# I79_011353 – Enhancer of mRNA-decapping protein 4 in Cricetulus griseus [G3HKX1]

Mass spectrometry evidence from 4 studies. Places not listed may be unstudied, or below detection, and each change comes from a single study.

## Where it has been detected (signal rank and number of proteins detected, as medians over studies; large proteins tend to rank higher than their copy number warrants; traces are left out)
CHO-K1GS cells | no. 500 of 4700 (1 study)
CHO-K1 cells | no. 900 of 4400 (3 studies, 450 to 960)

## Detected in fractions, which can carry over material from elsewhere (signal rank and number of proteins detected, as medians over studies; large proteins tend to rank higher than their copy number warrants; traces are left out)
CHO cells, subcellular fractions pooled | no. 580 of 4600 (1 study)